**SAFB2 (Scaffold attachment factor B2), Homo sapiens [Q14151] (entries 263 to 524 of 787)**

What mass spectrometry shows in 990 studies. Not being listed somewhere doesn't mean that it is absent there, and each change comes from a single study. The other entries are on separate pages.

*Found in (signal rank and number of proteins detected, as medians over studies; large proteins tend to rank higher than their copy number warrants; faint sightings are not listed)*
• RPMI-8226 cells; no. 1300 of 4900 (3 studies, 1000 to 1900)
• lymphoma cell lines; no. 1800 of 9100 (1 study)
• WM239A cells; no. 1600 of 7200 (1 study)
• diffuse intrinsic pontine glioma cells; no. 1100 of 3300 (1 study)
• blastocyst; no. 1400 of 5800 (1 study)
• MelJuSo cells; no. 1400 of 5000 (2 studies, 820 to 1900)
• intracellular in epithelial cells (Pseudomonas aeruginosa with Homo sapiens); no. 1200 of 4200 (1 study)
• RH36 cells; no. 1200 of 4300 (1 study)
• CD4+CCR6+ T cells; no. 1300 of 5000 (1 study)
• IGROV1 cells; no. 1400 of 5200 (1 study)
• NCI-H292 cells; no. 1500 of 6000 (1 study)
• KURAMOCHI cells; no. 1400 of 5100 (1 study)
• cortical plate; no. 980 of 2600 (1 study)
• choroid plexus organoids; no. 1500 of 6300 (1 study)
• PSN1 cells; no. 1800 of 8900 (1 study)
• SK-MEL-2 cells; no. 1600 of 6600 (1 study)
• neurons; no. 1500 of 5800 (1 study)
• T47D cells; no. 1400 of 5200 (6 studies, 620 to 3800)
• SUM159PT cells; no. 1500 of 5600 (6 studies, 380 to 3600)
• kidney tubular epithelial cells; no. 1900 of 9200 (1 study)
• Ewing sarcoma cells; no. 1700 of 7300 (1 study)
• HFFF-TERT fibroblasts (Homo sapiens with human cytomegalovirus); no. 1500 of 5800 (1 study)
• bone marrow mesenchymal stem cells; no. 1700 of 7100 (1 study)
• endothelial colony forming cells; no. 1800 of 8300 (1 study)
• T24 cells; no. 1300 of 4400 (4 studies, 810 to 2600)
• brain; no. 1500 of 5500 (2 studies, 1200 to 1800)
• 22Rv1 cells; no. 1400 of 5100 (8 studies, middle half 1200 to 2200)
• RD cells (Homo sapiens with Enterovirus A71); no. 1000 of 2600 (1 study)
• MDA-MB-468 cells; no. 1600 of 6200 (4 studies, 660 to 3600)
• kidney tubulointerstitium; no. 1700 of 6800 (1 study)
• LPS141 cells; no. 1700 of 6600 (1 study)
• iPSC-derived macrophages; no. 1700 of 7200 (2 studies, 1400 to 2100)
• prostate cancer cells; no. 1700 of 7100 (3 studies, 760 to 2200)
• iPSC-derived cortical neurons; no. 1500 of 5500 (2 studies, 540 to 2500)
• MRC-5 cells; no. 1400 of 4700 (2 studies, 1100 to 1700)
• DLD-1 cells; no. 1300 of 4200 (8 studies, middle half 750 to 2200)
• MO3.13 cells; no. 850 of 1700 (4 studies, 760 to 2100)
• peripheral blood leukemia cells; no. 1600 of 5600 (3 studies, 1400 to 1900)
• telencephalic organoids; no. 1600 of 5900 (1 study)
• nasal mucosa; no. 1300 of 4000 (1 study)
• trophectoderm-like cells; no. 1900 of 8600 (1 study)
• OPM-2 cells; no. 1900 of 8100 (1 study)
• SeAx cells; no. 1200 of 3500 (1 study)
• pancreas; no. 1500 of 5400 (4 studies, 1300 to 2800)
• umbilical vein endothelial cells; no. 1500 of 5400 (5 studies, 790 to 2200)
• LP-1 cells; no. 1900 of 8100 (1 study)
• peripheral blood mononuclear cells; no. 1600 of 6100 (4 studies, 1300 to 2100)
• H9 embryonic stem cells; no. 1400 of 4600 (1 study)
• SW1463 cells; no. 2000 of 8600 (1 study)
• endothelial cells; no. 1400 of 4300 (1 study)
• double-positive cells; no. 1600 of 5800 (1 study)
• NCI-H2030 cells; no. 1600 of 5600 (2 studies, 970 to 2200)
• pelvis bone marrow; no. 1600 of 5500 (1 study)
• T-REx-293 cells; no. 1800 of 7100 (2 studies, 1400 to 2200)
• kidney tubules; no. 1500 of 5000 (1 study)
• CD8+ CAR-T cells; no. 1700 of 6400 (1 study)
• melanoma; no. 1900 of 7300 (3 studies, 1700 to 3700)
• ERα-CALUX cells; no. 1500 of 4700 (1 study)
• foreskin fibroblasts; no. 1900 of 7200 (1 study)
• bone marrow plasma cells; no. 1500 of 4900 (2 studies, 1000 to 2100)
• lung; no. 2100 of 8800 (3 studies, 1300 to 2900)
• HT-1080 cells; no. 1600 of 5000 (5 studies, 870 to 2400)
• SK-MEL-239 cells; no. 1500 of 4700 (1 study)
• tonsil; no. 1600 of 5000 (1 study)
• SKOV3-IP1 cells; no. 1800 of 6300 (1 study)
• pancreatic islets; no. 1500 of 4700 (3 studies, 250 to 2200)
• NB4 cells; no. 1600 of 4900 (2 studies, 700 to 2400)
• H460 cells; no. 1500 of 4800 (2 studies, 1500 to 1600)
• dermal microvascular endothelial cells; no. 1800 of 6700 (2 studies, 1500 to 2200)
• SK-OV-3 cells; no. 1600 of 4800 (3 studies, 330 to 1800)
• GSC456 glioblastoma stem cells; no. 1900 of 7000 (1 study)
• A549-hACE2 cells (Homo sapiens with Severe acute respiratory syndrome coronavirus 2); no. 1900 of 6700 (1 study)
• OVCAR-8 cells; no. 1800 of 6300 (2 studies, 1400 to 2200)
• dentate gyrus; no. 1600 of 4900 (1 study)
• monocytes; no. 1400 of 3900 (1 study)
• 1411H cells; no. 1000 of 2100 (1 study)
• pancreatic β-like cell spheroids; no. 1100 of 2400 (1 study)
• ventricular zone; no. 1200 of 2600 (1 study)
• HL-60 cells; no. 1700 of 5500 (4 studies, 1200 to 2000)
• hematopoietic stem cells; no. 1400 of 3500 (1 study)
• hepatic stellate cells; no. 1800 of 6400 (1 study)
• BLM cells; no. 2000 of 7700 (1 study)
• Panc 10.05 cells; no. 1700 of 5500 (1 study)
• A549-hACE2 cells; no. 1900 of 6700 (1 study)
• AMO-1 cells; no. 1400 of 3900 (2 studies, 860 to 2000)
• T cells; no. 1400 of 3900 (4 studies, 540 to 2300)
• induced regulatory T cells; no. 1400 of 3500 (1 study)
• regulatory T cells; no. 1300 of 3100 (1 study)
• Huh-7 Lunet cells; no. 1200 of 2700 (1 study)
• LS1034 cells; no. 2100 of 7900 (1 study)
• HPAC cells; no. 1800 of 6100 (1 study)
• testis; no. 1800 of 5700 (1 study)
• PC-3 cells; no. 1900 of 6600 (8 studies, middle half 1300 to 2500)
• thyroid gland; no. 1500 of 4100 (2 studies, 1300 to 1700)
• imBMEP-A cells; no. 1400 of 3500 (1 study)
• C-33 A cells; no. 860 of 1400 (1 study)
• astrocytes (Homo sapiens with Human immunodeficiency virus 1 with Severe acute respiratory syndrome coronavirus 2); no. 1800 of 5600 (1 study)
• colon organoids; no. 1600 of 4800 (2 studies, 1200 to 2100)
• iPSC-derived neurons; no. 1900 of 6800 (6 studies, 350 to 3700)
• microglia; no. 2000 of 7200 (1 study)
• BE(2)-C cells; no. 1800 of 5400 (2 studies, 1300 to 2200)
• mammary epithelial and breast cancer cell lines; no. 1600 of 4300 (1 study)
• HPB-ALL cells; no. 1400 of 3200 (1 study)
• glioblastoma cells; no. 1900 of 6400 (5 studies, 950 to 2500)
• pluripotent stem cells; no. 1800 of 5600 (1 study)
• iPSC-derived microglia; no. 1900 of 6500 (3 studies, 1500 to 2600)
• Calu-3 cells (Homo sapiens with Severe acute respiratory syndrome coronavirus 2); no. 2100 of 7400 (3 studies, 1600 to 2900)
• kidney cortex; no. 1900 of 6200 (1 study)
• Caco-2 cells (Homo sapiens with Severe acute respiratory syndrome coronavirus 2); no. 1700 of 5100 (4 studies, 1300 to 1900)
• KMS-34 cells; no. 1600 of 4700 (1 study)
• Patu-T cells; no. 1300 of 2800 (1 study)
• SK-N-BE(2) cells; no. 2000 of 6600 (2 studies, 1100 to 2900)
• KM12SM cells; no. 2000 of 6700 (1 study)
• conventional CD4+ T cells; no. 1300 of 3000 (1 study)
• OCI-Ly1 cells; no. 2200 of 7900 (1 study)
• U2OS cells; no. 1900 of 5900 (16 studies, middle half 750 to 2300)
• astrocytes (Homo sapiens with Severe acute respiratory syndrome coronavirus 2); no. 1800 of 5600 (1 study)
• alveolar type 2 epithelial cells; no. 1300 of 2600 (1 study)
• WM-266-4 cells; no. 1200 of 2500 (1 study)
• AML cells; no. 1900 of 5800 (4 studies, 550 to 2000)
• MCF7-TR cells; no. 890 of 1300 (1 study)
• AsPC-1 cells; no. 2000 of 6700 (1 study)
• VM-Cub-1 cells; no. 1200 of 2400 (1 study)
• patient-derived glioblastoma cells; no. 1600 of 4100 (1 study)
• retinal pigment epithelium; no. 2100 of 7100 (1 study)
• breast tumor; no. 1700 of 4700 (4 studies, 880 to 2600)
• Jurkat cells; no. 2000 of 6500 (13 studies, middle half 1700 to 2500)
• SiHa cells; no. 960 of 1400 (1 study)
• SNU-387 cells; no. 2000 of 6300 (2 studies, 1700 to 2400)
• brain endothelial cells; no. 2300 of 8500 (1 study)
• JeKo-1 cells; no. 1900 of 5500 (1 study)
• DAOY cells; no. 2000 of 5900 (2 studies, 1200 to 2700)
• SW480 cells; no. 2100 of 6900 (7 studies, 1000 to 2900)
• midbrain organoids; no. 2000 of 6300 (1 study)
• aortic endothelial cells; no. 2400 of 8600 (1 study)
• articular chondrocytes; no. 2200 of 7200 (1 study)
• A673 cells; no. 2000 of 5900 (2 studies, 1800 to 2100)
• LGG275 astrocytoma cells; no. 1900 of 5300 (1 study)
• adrenal gland; no. 2100 of 6900 (2 studies, 1800 to 2500)
• activated CD4+ T cells; no. 1500 of 3400 (1 study)
• ARPE-19 cells; no. 2100 of 6600 (2 studies, 1400 to 2800)
• BJ-5ta cells; no. 2100 of 6400 (1 study)
• kidney endothelial cells; no. 2400 of 8500 (1 study)
• brain microvascular endothelial cells; no. 1800 of 4900 (5 studies, 1400 to 2000)
• skin tumor; no. 2100 of 6500 (1 study)
• CCRF-CEM cells; no. 1600 of 3600 (1 study)
• valve interstitial cells; no. 2300 of 7600 (1 study)
• WaGa cells (Homo sapiens with Merkel cell polyomavirus); no. 1700 of 4200 (1 study)
• DKFZ-BT40 cells; no. 2000 of 5600 (1 study)
• HFFF2 cells; no. 2100 of 6700 (1 study)
• AC16 cells (Homo sapiens with Severe acute respiratory syndrome coronavirus 2); no. 1700 of 4400 (1 study)
• thymus; no. 1500 of 3100 (1 study)
• lung endothelial cells; no. 2400 of 8500 (1 study)
• P12-ICHIKAWA cells; no. 1500 of 3300 (1 study)
• Caco-2 cells; no. 1900 of 5200 (3 studies, 1600 to 2500)
• NCI-H23 cells; no. 2000 of 5400 (2 studies, 1500 to 2400)
• nasal epithelium ALI culture; no. 1800 of 4300 (1 study)
• glioblastoma stem cells; no. 1400 of 2900 (2 studies, 970 to 1900)
• LOUCY cells; no. 1600 of 3600 (1 study)
• HK-2 cells; no. 1800 of 4600 (2 studies, 1500 to 2100)
• pancreatic tumor; no. 2300 of 7600 (3 studies, 1300 to 2600)
• KARPAS-45 cells; no. 1600 of 3400 (1 study)
• metastatic pancreatic ductal adenocarcinoma tumor; no. 2200 of 7000 (1 study)
• B-ALL cells; no. 1200 of 1800 (1 study)
• pleura; no. 2000 of 5500 (1 study)
• stem cell-derived islets; no. 1900 of 4700 (1 study)
• RCC4 cells; no. 2200 of 6300 (1 study)
• SCC-25 cells; no. 1600 of 3300 (1 study)
• Calu-3 cells; no. 2400 of 7400 (2 studies, 1800 to 2900)
• nasal epithelium ALI culture (Homo sapiens with Severe acute respiratory syndrome coronavirus 2); no. 1800 of 4300 (1 study)
• HSB-2 cells; no. 1600 of 3300 (1 study)
• MOLT-16 cells; no. 1600 of 3400 (1 study)
• LUHMES cells; no. 1900 of 4700 (2 studies, 1400 to 2400)
• colorectal tumor; no. 2200 of 6100 (3 studies, 1600 to 2500)
• hepatocytes; no. 2000 of 5200 (2 studies, 1600 to 2500)
• stem cell-derived cardiomyocyte aggregates; no. 1800 of 4000 (1 study)
• Expi293F cells; no. 1600 of 3400 (1 study)
• SUP-T1 cells; no. 1500 of 2700 (2 studies, 1400 to 1500)
• osteoblasts; no. 2400 of 7100 (1 study)
• iPSC-derived midbrain progenitor cells; no. 2300 of 6700 (1 study)
• RPE1 cells; no. 2000 of 5100 (2 studies, 1700 to 2400)
• granulosa cells; no. 1800 of 4000 (4 studies, 610 to 2400)
• coronary artery endothelial cells; no. 1800 of 3900 (2 studies, 1700 to 1900)
• cultured cancer cells; no. 2600 of 8300 (1 study)
• SK-N-SH cells (Homo sapiens with Severe acute respiratory syndrome coronavirus 2); no. 1900 of 4600 (1 study)
• ALL-SIL cells; no. 1600 of 3300 (1 study)
• PC-3 and PC-3M cells; no. 1500 of 2600 (1 study)
• HCT-15 cells; no. 2200 of 5900 (2 studies, 1000 to 3400)
• cardiac endothelial cells; no. 2700 of 8400 (1 study)
• LN-229 cells; no. 1600 of 2900 (1 study)
• NCI-H1975 cells; no. 2200 of 5500 (2 studies, 2100 to 2200)
• prostate; no. 2000 of 4700 (2 studies, 1500 to 2500)
• prostate tumor orthograft (Homo sapiens with Mus musculus); no. 1600 of 3000 (1 study)
• C3A cells; no. 1700 of 3400 (1 study)
• CD3+ T cells; no. 1600 of 3100 (1 study)
• PEER cells; no. 1700 of 3400 (1 study)
• cortical organoids; no. 2100 of 4900 (3 studies, 1700 to 4100)
• liver endothelial cells; no. 2700 of 8400 (1 study)
• SaOS-2 cells; no. 2200 of 5400 (2 studies, 860 to 3500)
• ovarian tumor; no. 2600 of 7300 (3 studies, 2200 to 3600)
• CD8+ T cells; no. 1500 of 2600 (1 study)
• pancreatic tumor stroma; no. 1300 of 1900 (1 study)
• umbilical cord blood; no. 1400 of 2200 (1 study)
• OKF6/TERT1 cells; no. 1900 of 4100 (1 study)
• OE33 cells; no. 2200 of 5500 (1 study)
• endometrium; no. 1900 of 4000 (1 study)
• limbal epithelial stem cells; no. 1900 of 4100 (1 study)
• iPS cells; no. 2000 of 4300 (3 studies, 620 to 2200)
• iPSC-derived dopaminergic neurons; no. 2800 of 8800 (1 study)
• blood outgrowth endothelial cells; no. 2800 of 8300 (1 study)
• AML blasts; no. 2300 of 5800 (2 studies, 1800 to 2800)
• iPSC-derived cardiomyocytes; no. 2400 of 6200 (5 studies, 570 to 3500)
• liver spheroids; no. 2400 of 5900 (1 study)
• HFF-1 cells (Homo sapiens with Monkeypox virus); no. 1700 of 3000 (1 study)
• intestine; no. 1400 of 2200 (1 study)
• ReN-derived astrocytes; no. 1500 of 2300 (1 study)
• synovial membrane; no. 2600 of 7000 (1 study)
• DKFZ-BT66 cells; no. 2400 of 5700 (1 study)
• PeTa cells; no. 1900 of 3700 (1 study)
• SGBS preadipocytes; no. 1600 of 2600 (1 study)
• monocyte-derived macrophages; no. 2400 of 5700 (6 studies, 1100 to 3700)
• astrocytes; no. 2000 of 4000 (3 studies, 1700 to 2300)
• AGS cells; no. 2300 of 5300 (3 studies, 1100 to 2600)
• lentoid bodies; no. 3000 of 8700 (1 study)
• exocrine pancreas; no. 2400 of 5800 (2 studies, 2000 to 2900)
• neuroepithelial stem cells; no. 1800 of 3200 (1 study)
• temporal cortex; no. 2300 of 5300 (1 study)
• differentiated neural progenitor cells; no. 2500 of 5900 (1 study)
• cancer-associated fibroblasts; no. 2600 of 6700 (2 studies, 2300 to 3000)
• brainstem organoids; no. 1800 of 3000 (1 study)
• dermal fibroblasts; no. 2500 of 5900 (5 studies, 2000 to 3000)
• kidney; no. 2000 of 3700 (4 studies, 900 to 2100)
• breast; no. 2600 of 6600 (2 studies, 1100 to 4100)
• AC16 cells; no. 2600 of 6500 (2 studies, 1600 to 3600)
• IMR-32 cells; no. 1800 of 3200 (1 study)
• SK-N-SH cells; no. 1900 of 3300 (1 study)
• iPSC-derived cardiac cells; no. 2700 of 6800 (1 study)
• KM12C cells; no. 2700 of 6800 (1 study)
• SK-N-SH cells (Homo sapiens with Japanese encephalitis virus); no. 1900 of 3200 (1 study)
• OCI cells; no. 1700 of 2600 (1 study)
• internal thoracic artery endothelial cells; no. 1800 of 3000 (1 study)
• brain organoids (Homo sapiens with Oropouche virus); no. 2400 of 5200 (1 study)
• HEK293T cells (Homo sapiens with Severe acute respiratory syndrome coronavirus 2); no. 2400 of 5200 (1 study)
• OMM2.5 cells; no. 1900 of 3400 (1 study)
• neural stem cell spheroids; no. 1700 of 2600 (1 study)
• THP-1 cells (Homo sapiens with Semliki Forest virus); no. 2400 of 4900 (1 study)
• skin fibroblasts; no. 2300 of 4500 (6 studies, 1100 to 3100)
• SK-N-SH cells (Homo sapiens with West Nile virus); no. 1900 of 3200 (1 study)
• H1944 cells; no. 1800 of 2700 (1 study)
• frontal lobe; no. 1900 of 3000 (1 study)
• glioblastoma tumor; no. 1900 of 3100 (1 study)
• HBEC3-KT cells; no. 2300 of 4600 (1 study)
• HFF-1 cells (Homo sapiens with Human betaherpesvirus 5); no. 2400 of 5100 (1 study)
• cultured adipocytes; no. 2700 of 6000 (1 study)
• esophagus; no. 2600 of 5800 (3 studies, 2000 to 2900)
• SK-HEP-1 cells; no. 2100 of 3600 (1 study)
• H1792 cells; no. 1900 of 2900 (1 study)
• iPSC-derived cardiomyocyte differentiation culture; no. 2300 of 4400 (1 study)
• 2102Ep cells; no. 2000 of 3200 (1 study)
• ovarian carcinoma; no. 2300 of 4400 (1 study)
• vertebra bone marrow; no. 2600 of 5400 (1 study)
• keratinocytes; no. 2300 of 4200 (4 studies, 1200 to 2600)